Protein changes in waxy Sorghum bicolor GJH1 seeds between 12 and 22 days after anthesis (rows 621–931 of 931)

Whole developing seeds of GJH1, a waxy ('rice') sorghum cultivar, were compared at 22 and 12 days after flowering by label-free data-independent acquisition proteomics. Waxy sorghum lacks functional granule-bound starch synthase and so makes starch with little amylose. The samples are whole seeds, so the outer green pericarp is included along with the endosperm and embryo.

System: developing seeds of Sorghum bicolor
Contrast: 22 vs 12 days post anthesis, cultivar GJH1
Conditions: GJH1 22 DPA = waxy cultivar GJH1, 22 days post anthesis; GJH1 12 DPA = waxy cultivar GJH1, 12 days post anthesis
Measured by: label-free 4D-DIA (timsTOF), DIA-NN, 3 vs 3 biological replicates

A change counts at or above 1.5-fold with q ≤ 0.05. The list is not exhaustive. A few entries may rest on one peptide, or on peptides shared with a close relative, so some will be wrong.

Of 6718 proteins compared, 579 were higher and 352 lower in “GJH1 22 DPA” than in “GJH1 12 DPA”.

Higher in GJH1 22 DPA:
Bifunctional inhibitor/plant lipid transfer protein/seed storage helical domain-containing protein (SORBI_3002G382100): 2.2×; C2 domain-containing protein (SORBI_3006G157900): 2.2×; Beta-kafirin (k2b): 2.2×; GDSL esterase/lipase (SORBI_3002G393600): 2.2×; Uncharacterized protein (SORBI_3005G170100): 2.2×; Salt stress root protein RS1 (SORBI_3003G005800): 2.2×; glycerophosphodiester phosphodiesterase (SORBI_3007G213300): 2.2×; Uncharacterized protein (SORBI_3009G010150): 2.2×; Pectinesterase inhibitor domain-containing protein (SORBI_3004G167800): 2.2×; SHSP domain-containing protein (SORBI_3003G082100): 2.2×; Glycosyltransferase (SB20O07.17): 2.1×; Glycosyl hydrolase family 13 catalytic domain-containing protein (SORBI_3006G015800): 2.1×; Hexosyltransferase (SORBI_3001G042500): 2.1×; Uncharacterized protein (SORBI_3001G052300): 2.1×.
DUF538 family protein (SORBI_3009G111600): 2.1×; Glycosyltransferase (SORBI_3010G116900): 2.1×; Tyrosinase copper-binding domain-containing protein (SORBI_3006G181300): 2.1×; Strictosidine synthase conserved region domain-containing protein (SORBI_3001G310500): 2.1×; 1,4-alpha-glucan branching enzyme (SORBI_3010G273800): 2.1×; CASP-like protein (SORBI_3009G100900): 2.1×; Beta-galactosidase (SORBI_3008G052200): 2.1×; adenylate dimethylallyltransferase (ADP/ATP-dependent) (SORBI_3006G059900): 2.1×; Uncharacterized protein (SORBI_3008G159300): 2.1×; protein-L-isoaspartate(D-aspartate) O-methyltransferase (SORBI_3006G122600): 2.1×; chitinase (SORBI_3006G132700): 2.1×; Dipeptidylpeptidase IV N-terminal domain-containing protein (SORBI_3001G019300): 2.1×; Auxin-repressed protein (SORBI_3001G191200): 2.1×; Uncharacterized protein (SORBI_3002G360900): 2.1×.
F-box domain-containing protein (SORBI_3007G070700): 2.1×; Dirigent protein (SORBI_3009G021300): 2.1×; Uncharacterized protein (SORBI_3006G152000): 2.1×; Heat shock 70 kDa protein 8 (SORBI_3001G454000): 2.1×; NADH:ubiquinone reductase (non-electrogenic) (SORBI_3007G035700): 2.1×; glutathione transferase (SORBI_3001G066000): 2.1×; Synaptotagmin-5 (SORBI_3002G393700): 2.1×; Putative photoreceptor-interacting protein (S250_18C08.32): 2.1×; Cytochrome P450 (SORBI_3006G066400): 2.1×; CAF17 C-terminal domain-containing protein (SORBI_3010G024600): 2×; Glutaredoxin domain-containing protein (SORBI_3004G216600): 2×; endo-polygalacturonase (SORBI_3004G028700): 2×; Cystatin domain-containing protein (SORBI_3001G324700): 2×; Zeaxanthin epoxidase, chloroplastic (SORBI_3006G097500): 2×.
Purple acid phosphatase (SORBI_3008G113000): 2×; Uncharacterized protein (SORBI_3001G508200): 2×; Carbonic anhydrase (SORBI_3007G154800): 2×; glucan endo-1,3-beta-D-glucosidase (SORBI_3002G314500): 2×; Pectinesterase inhibitor domain-containing protein (SORBI_3007G036600): 2×; RRM domain-containing protein (SORBI_3001G224200): 2×; Stress-related protein (SORBI_3009G046600): 2×; Pulmonary surfactant-associated protein B (SORBI_3003G055700): 2×; 3-hydroxybutyryl-CoA dehydrogenase (SORBI_3003G324000): 2×; glucan endo-1,3-beta-D-glucosidase (SORBI_3005G228900): 2×; Endoglucanase (SORBI_3002G193600): 2×; Auxin-binding protein 4 (SORBI_3008G113700): 2×; alpha-glucosidase (SORBI_3010G227400): 2×; Subtilisin-like protease (SORBI_3001G320000): 2×.
Peroxidase (SORBI_3002G357000): 2×; Alpha/beta hydrolase fold-3 domain-containing protein (SORBI_3002G042300): 2×; DJ-1/PfpI domain-containing protein (SORBI_3003G017700): 2×; glucan endo-1,3-beta-D-glucosidase (SORBI_3001G346200): 2×; non-reducing end alpha-L-arabinofuranosidase (SORBI_3005G022500): 2×; Aldose 1-epimerase (SORBI_3006G105000): 2×; Peptidase A1 domain-containing protein (SORBI_3007G097100): 2×; Phytocyanin domain-containing protein (SORBI_3003G320500): 2×; Dipeptidylpeptidase IV N-terminal domain-containing protein (SORBI_3002G390900): 2×; Knottin scorpion toxin-like domain-containing protein (SORBI_3005G221200): 2×; folate gamma-glutamyl hydrolase (SORBI_3009G199200): 1.9×; NAD-dependent epimerase/dehydratase domain-containing protein (SORBI_3010G195600): 1.9×; EF-hand domain-containing protein (SORBI_3001G339801): 1.9×; PCI domain-containing protein (SORBI_3004G353200): 1.9×.
Proteasome assembly chaperone 4 (SORBI_3003G239800): 1.9×; Carboxypeptidase (SORBI_3001G348900): 1.9×; Peptidase A1 domain-containing protein (SORBI_3009G253800): 1.9×; Uncharacterized protein (SORBI_3001G293700): 1.9×; Alpha-L-fucosidase 2 (SORBI_3003G153500): 1.9×; Cytochrome P450 724B1 (SORBI_3004G196200): 1.9×; Amidase domain-containing protein (SORBI_3005G139300): 1.9×; Peroxidase (SORBI_3004G105300): 1.9×; Dirigent protein (SORBI_3009G021400): 1.9×; Arginine/serine-rich splicing factor SR32 transcript I (SR32): 1.9×; Phospholipase D (SORBI_3001G349800): 1.9×; Dienelactone hydrolase domain-containing protein (SORBI_3009G129800): 1.9×; Cysteine proteinase (SORBI_3004G142800): 1.9×; Caleosin (SORBI_3001G452100): 1.9×.
Enoyl reductase (ER) domain-containing protein (SORBI_3005G082700): 1.9×; PH domain-containing protein (SORBI_3002G420800): 1.9×; Acyl-coenzyme A oxidase (SORBI_3005G181000): 1.9×; Uncharacterized protein (SORBI_3003G037800): 1.9×; Uncharacterized protein (SORBI_3003G306500): 1.9×; Uncharacterized protein (SORBI_3005G167800): 1.9×; Cytochrome b5 heme-binding domain-containing protein (SORBI_3004G299850): 1.9×; 4-hydroxy-4-methyl-2-oxoglutarate aldolase (SORBI_3003G069500): 1.9×; Calponin-homology (CH) domain-containing protein (SORBI_3004G259000): 1.9×; Cytochrome c oxidase subunit (SORBI_3002G379000): 1.9×; Jasmonate O-methyltransferase (SORBI_3010G037200): 1.9×; ATP-dependent (S)-NAD(P)H-hydrate dehydratase (Sb05g010020): 1.9×; SOUL heme-binding protein (SORBI_3003G004700): 1.9×; Germin-like protein (SORBI_3003G136200): 1.9×.
Basic secretory protease (SORBI_3001G209200): 1.9×; Aminopeptidase (SORBI_3008G096100): 1.9×; cytidine deaminase (SORBI_3003G275300): 1.9×; Long-chain-fatty-acid--CoA ligase (SORBI_3008G010800): 1.9×; Cysteine proteinase inhibitor (SORBI_3003G126800): 1.8×; Late embryogenesis abundant protein LEA-2 subgroup domain-containing protein (SORBI_3006G274400): 1.8×; Rhodanese domain-containing protein (SORBI_3010G270300): 1.8×; Lactoylglutathione lyase (SORBI_3007G069200): 1.8×; mannosyl-glycoprotein endo-beta-N-acetylglucosaminidase (SORBI_3009G102300): 1.8×; Uncharacterized protein (SORBI_3004G325900): 1.8×; Bifunctional inhibitor/plant lipid transfer protein/seed storage helical domain-containing protein (SORBI_3009G178500): 1.8×; Pistil-specific extensin-like protein (SORBI_3009G208600): 1.8×; Inhibitor I9 domain-containing protein (SORBI_3009G149800): 1.8×; Beta-hexosaminidase (SORBI_3001G453600): 1.8×.
Band 7 domain-containing protein (SORBI_3007G120401): 1.8×; pyruvate decarboxylase (SORBI_3003G061300): 1.8×; cyanoalanine nitrilase (nit): 1.8×; Xyloglucan endotransglucosylase/hydrolase (SORBI_3010G246600): 1.8×; NADP-dependent oxidoreductase domain-containing protein (SORBI_3006G096400): 1.8×; Non-haem dioxygenase N-terminal domain-containing protein (SORBI_3003G138200): 1.8×; cysteine desulfurase (SORBI_3002G174900): 1.8×; GRAM domain-containing protein (SORBI_3008G095000): 1.8×; low-specificity L-threonine aldolase (SORBI_3006G147600): 1.8×; NADH:ubiquinone reductase (non-electrogenic) (SORBI_3003G343500): 1.8×; Succinate-semialdehyde dehydrogenase (SORBI_3004G058600): 1.8×; Zinc finger CCCH domain-containing protein 13 (SORBI_3010G233000): 1.8×; Fe2OG dioxygenase domain-containing protein (SORBI_3008G109700): 1.8×; PI31 proteasome regulator N-terminal domain-containing protein (SORBI_3002G332200): 1.8×.
peptidylprolyl isomerase (SORBI_3010G085600): 1.8×; Uncharacterized protein (SORBI_3003G070700): 1.8×; Cell wall invertase (SORBI_3006G070830): 1.8×; Uncharacterized protein (SORBI_3009G161900): 1.8×; Oryzain beta chain (SORBI_3006G260300): 1.8×; Bifunctional inhibitor/plant lipid transfer protein/seed storage helical domain-containing protein (SORBI_3002G078800): 1.8×; Ubiquinone biosynthesis monooxygenase COQ6, mitochondrial (COQ6): 1.8×; Uncharacterized protein (SORBI_3009G057300): 1.8×; malate dehydrogenase (SORBI_3008G186200): 1.8×; Glycosyltransferase (SORBI_3004G106600): 1.8×; DUF674 domain-containing protein (SORBI_3009G017000): 1.8×; Glutathione hydrolase (SORBI_3006G104300): 1.7×; Peroxidase (SORBI_3003G436800): 1.7×; SUN domain-containing protein (SORBI_3004G137500): 1.7×.
Cysteine proteinase (SORBI_3010G233500): 1.7×; Glutathione peroxidase (SORBI_3001G365800): 1.7×; 4-coumarate--CoA ligase (SORBI_3001G500800): 1.7×; Uncharacterized protein (SORBI_3003G133800): 1.7×; Alpha-L-arabinofuranosidase B arabinose-binding domain-containing protein (SORBI_3004G079000): 1.7×; Peroxidase (SORBI_3003G151900): 1.7×; Saposin B-type domain-containing protein (SORBI_3008G032600): 1.7×; Bifunctional inhibitor/plant lipid transfer protein/seed storage helical domain-containing protein (SORBI_3009G186400): 1.7×; malate dehydrogenase (SORBI_3001G073900): 1.7×; beta-galactosidase (SORBI_3009G213100): 1.7×; 2-oxoglutarate-dependent dioxygenase DAO (SORBI_3007G127100): 1.7×; GSTL1: 1.7×; methylmalonate-semialdehyde dehydrogenase (CoA acylating) (SORBI_3002G062500): 1.7×; Mitochondrial intermembrane space import and assembly protein 40 homolog (SORBI_3006G155000): 1.7×.
dihydropyrimidine dehydrogenase (NADP(+)) (SORBI_3004G246200): 1.7×; Glycerol-3-phosphate dehydrogenase (SORBI_3006G029700): 1.7×; Alpha-galactosidase (SORBI_3002G123100): 1.7×; PRISE-like Rossmann-fold domain-containing protein (SORBI_3001G330700): 1.7×; Peptidase C14 caspase domain-containing protein (SORBI_3004G085800): 1.7×; starch synthase (SORBI_3004G238600): 1.7×; non-specific serine/threonine protein kinase (SORBI_3003G432700): 1.7×; Glutathione reductase (SORBI_3004G341200): 1.7×; Uncharacterized protein (SORBI_3004G321800): 1.7×; aldehyde dehydrogenase (NAD(+)) (SORBI_3002G215700): 1.7×; X8 domain-containing protein (SORBI_3001G085200): 1.7×; Cystatin domain-containing protein (SORBI_3003G400400): 1.7×; H15 domain-containing protein (SORBI_3001G054800): 1.7×; Glycosyltransferase (SORBI_3004G071200): 1.7×.
Phosphotransferase (SORBI_3009G069800): 1.7×; Bifunctional inhibitor/plant lipid transfer protein/seed storage helical domain-containing protein (SORBI_3001G473200): 1.7×; Purple acid phosphatase (SORBI_3010G205200): 1.7×; non-reducing end alpha-L-arabinofuranosidase (SORBI_3008G017800): 1.7×; LysM domain-containing protein (SORBI_3002G286700): 1.7×; UspA domain-containing protein (SORBI_3009G052600): 1.7×; Acid phosphatase (SORBI_3009G070700): 1.7×; Late embryogenesis abundant protein LEA-2 subgroup domain-containing protein (SORBI_3008G043500): 1.7×; UspA domain-containing protein (SORBI_3003G067800): 1.7×; Uncharacterized protein (SORBI_3003G260000): 1.7×; RNase III domain-containing protein (SORBI_3001G007300): 1.7×; GTD-binding domain-containing protein (SORBI_3007G097700): 1.6×; Cyanate hydratase (CYN): 1.6×; 2-oxoadipate dioxygenase/decarboxylase (SORBI_3001G227800): 1.6×.
DUF538 family protein (SORBI_3001G403600): 1.6×; Acyl carrier protein (SORBI_3008G116400): 1.6×; Oryzain alpha chain (SORBI_3006G242000): 1.6×; Senescence-associated protein (SORBI_3002G207300): 1.6×; Malvidin galactosylase UGT88C3 (SORBI_3006G124100): 1.6×; Alcohol dehydrogenase 1 (Adh1): 1.6×; Association with the SNF1 complex (ASC) domain-containing protein (SORBI_3009G180200): 1.6×; Band 7 domain-containing protein (SORBI_3001G335000): 1.6×; Carboxypeptidase (SORBI_3009G247100): 1.6×; NmrA-like domain-containing protein (SORBI_3008G106800): 1.6×; Galactokinase (SORBI_3001G026000): 1.6×; Uncharacterized protein (SORBI_3003G209600): 1.6×; alpha-L-fucosidase (SORBI_3006G177300): 1.6×; Knottins-like domain-containing protein (SORBI_3001G518700): 1.6×.
Beta-amylase (SORBI_3001G508800): 1.6×; Beta-glucosidase (SORBI_3001G089000): 1.6×; Uncharacterized protein (SORBI_3003G098800): 1.6×; DJ-1/PfpI domain-containing protein (SORBI_3006G261700): 1.6×; Malectin-like domain-containing protein (SORBI_3005G015300): 1.6×; thiamine phosphate synthase (SORBI_3008G067100): 1.6×; SCP domain-containing protein (SORBI_3001G101900): 1.6×; 2-isopropylmalate synthase (SORBI_3008G012400): 1.6×; Amino acid selective channel protein (SORBI_3009G013400): 1.6×; NADP-dependent oxidoreductase domain-containing protein (SORBI_3003G222300): 1.6×; Bifunctional inhibitor/plant lipid transfer protein/seed storage helical domain-containing protein (SORBI_3002G028100): 1.6×; Peptidase S9 prolyl oligopeptidase catalytic domain-containing protein (SORBI_3010G084000): 1.6×; ABC transporter domain-containing protein (SORBI_3008G093000): 1.6×; Uncharacterized protein (SORBI_3003G438700): 1.6×.
Cell wall hydroxyproline-rich glycoprotein (SORBI_3003G042200): 1.6×; Cysteine proteinase inhibitor (SORBI_3003G327700): 1.6×; NAD(P)-binding domain-containing protein (SORBI_3003G166500): 1.6×; Carboxypeptidase (SORBI_3002G121100): 1.6×; Probable cinnamyl alcohol dehydrogenase (SORBI_3010G071900): 1.6×; PUM-HD domain-containing protein (SORBI_3009G010300): 1.6×; NAD-dependent epimerase/dehydratase domain-containing protein (SORBI_3007G063300): 1.6×; UspA domain-containing protein (SORBI_3004G266000): 1.6×; Glycoside hydrolase 123 catalytic domain-containing protein (SORBI_3002G353600): 1.6×; Starch synthase, chloroplastic/amyloplastic (SORBI_3010G047700): 1.6×; Peptidase A1 domain-containing protein (SORBI_3010G189700): 1.6×; AB hydrolase-1 domain-containing protein (SORBI_3003G363300): 1.6×; Fructose-bisphosphate aldolase (SORBI_3004G146000): 1.6×; 3-methyl-2-oxobutanoate hydroxymethyltransferase (SORBI_3003G011800): 1.6×.
Histone H3 (SORBI_3004G188000): 1.6×; Ubiquinone biosynthesis protein (SORBI_3001G342900): 1.6×; Heparanase-like protein 1 (SORBI_3008G141700): 1.6×; Fe2OG dioxygenase domain-containing protein (SORBI_3006G257500): 1.6×; Neutral ceramidase (SORBI_3003G226200): 1.6×; alpha,alpha-trehalose-phosphate synthase (UDP-forming) (SORBI_3002G194700): 1.6×; Band 7 domain-containing protein (SORBI_3010G026300): 1.6×; Peptidase A1 domain-containing protein (SORBI_3004G234500): 1.6×; Glutaredoxin domain-containing protein (SORBI_3006G141700): 1.6×; 4-hydroxy-4-methyl-2-oxoglutarate aldolase (SORBI_3010G277100): 1.6×; Ubiquitin thioesterase OTU (SORBI_3004G051700): 1.6×; apyrase (SORBI_3005G086000): 1.6×; Probable cinnamyl alcohol dehydrogenase (SORBI_3007G076000): 1.6×; Uncharacterized protein (SORBI_3009G250500): 1.6×.
pyruvate decarboxylase (SORBI_3001G405500): 1.6×; Pectin acetylesterase (SORBI_3002G388600): 1.6×; RRM domain-containing protein (SORBI_3007G069700): 1.5×; Reticulon-like protein (SORBI_3003G288600): 1.5×; Germin-like protein (SORBI_3004G165300): 1.5×; Electron transfer flavoprotein-ubiquinone oxidoreductase (SORBI_3001G194900): 1.5×; Ornithine aminotransferase (SORBI_3001G156100): 1.5×; Annexin (SORBI_3004G232300): 1.5×; DUF642 domain-containing protein (SORBI_3001G046400): 1.5×; Cytochrome P450 (SORBI_3003G227800): 1.5×; Aminopeptidase (SORBI_3004G092900): 1.5×; Inositol-pentakisphosphate 2-kinase (SORBI_3006G251500): 1.5×; UBX domain-containing protein (SORBI_3006G126200): 1.5×; Peptidase A1 domain-containing protein (SORBI_3009G234800): 1.5×.
MBD domain-containing protein (SORBI_3001G153400): 1.5×; H15 domain-containing protein (SORBI_3002G196500): 1.5×; Beta-ureidopropionase (SORBI_3002G304000): 1.5×; Arginine/serine-rich splicing factor SC31 transcript I (SC31): 1.5×; Fe2OG dioxygenase domain-containing protein (SORBI_3001G321000): 1.5×; aminodeoxychorismate lyase (SORBI_3003G003200): 1.5×; UspA domain-containing protein (SORBI_3002G333600): 1.5×; Fe2OG dioxygenase domain-containing protein (SORBI_3010G079700): 1.5×; xanthine dehydrogenase (SORBI_3001G325200): 1.5×; Alpha-1,4 glucan phosphorylase (SORBI_3003G358600): 1.5×; HMA domain-containing protein (SORBI_3004G164200): 1.5×; alanine--glyoxylate transaminase (SORBI_3001G488200): 1.5×; Actin-1 (SORBI_3003G367300): 1.5×; Bifunctional inhibitor/plant lipid transfer protein/seed storage helical domain-containing protein (SORBI_3008G064000): 1.5×.
Carboxypeptidase (SORBI_3005G102800): 1.5×; N-carbamoylputrescine amidase (SORBI_3004G166500): 1.5×; Cytochrome P450 (SORBI_3007G178500): 1.5×.

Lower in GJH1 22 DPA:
CYRIA/CYRIB Rac1 binding domain-containing protein (SORBI_3001G507200): 1.6×; tRNA (guanine-N(7)-)-methyltransferase (SORBI_3004G026100): 1.6×; WIBG Mago-binding domain-containing protein (SORBI_3001G429400): 1.6×; Histone-binding protein RBBP4-like N-terminal domain-containing protein (SORBI_3001G157600): 1.6×; Protein EARLY FLOWERING 4 domain-containing protein (SORBI_3002G193000): 1.6×; BHLH domain-containing protein (SORBI_3005G131900): 1.6×; Thylakoid lumenal 17.4 kDa protein, chloroplastic (SORBI_3001G203000): 1.6×; CRAL-TRIO domain-containing protein (SORBI_3004G083000): 1.6×; chalcone synthase (SORBI_3005G136200): 1.6×; Delta(24)-sterol reductase (SORBI_3010G277300): 1.6×; glutathione-specific gamma-glutamylcyclotransferase (SORBI_3006G097200): 1.6×; Aspergillus nuclease S1 (SORBI_3006G244500): 1.6×.
PDZ domain-containing protein (SORBI_3009G042200): 1.6×; E2 ubiquitin-conjugating enzyme (SORBI_3009G164100): 1.6×; Uncharacterized protein (SORBI_3007G213400): 1.6×; Elongation factor P (SORBI_3008G030000): 1.6×; Uncharacterized protein (SORBI_3003G185500): 1.6×; Sialyltransferase-like protein (SORBI_3004G014100): 1.6×; PH domain-containing protein (SORBI_3002G420900): 1.6×; nicotianamine aminotransferase (SORBI_3002G041100): 1.6×; Band 7 domain-containing protein (SORBI_3002G180100): 1.6×; 30S ribosomal protein S4, chloroplastic (SORBI_3002G384700): 1.5×; anthranilate synthase (SORBI_3006G109100): 1.5×; ribulose-phosphate 3-epimerase (SORBI_3001G491000): 1.5×.
Patatin (SORBI_3005G186400): 1.5×; Peroxidase (SORBI_3006G247800): 1.5×; Uncharacterized protein (SORBI_3002G299200): 1.5×; 40S ribosomal protein S30 (SORBI_3004G335600): 1.5×; Elongation factor Tu (SORBI_3004G202200): 1.5×; La protein 1 (SORBI_3006G135000): 1.5×; 60S acidic ribosomal protein P0 (SORBI_3009G229400): 1.5×; Reticulon-like protein (SORBI_3001G343000): 1.5×; Plant heme peroxidase family profile domain-containing protein (SORBI_3006G204000): 1.5×; peptidylprolyl isomerase (SORBI_3004G147800): 1.5×; Short-chain dehydrogenase/reductase (SORBI_3006G158800): 1.5×; Bifunctional inhibitor/plant lipid transfer protein/seed storage helical domain-containing protein (SORBI_3010G008200): 1.5×.
Structural maintenance of chromosomes protein (SORBI_3009G184200): 1.5×; Calcineurin B-like protein (CBL03): 1.5×; Chloride conductance regulatory protein ICln (SORBI_3001G436300): 1.5×; Mitochondrial import receptor subunit TOM40-1 (SORBI_3003G130000): 1.5×; fructokinase (SORBI_3007G014700): 1.5×; Amidohydrolase-related domain-containing protein (SORBI_3006G054300): 1.5×.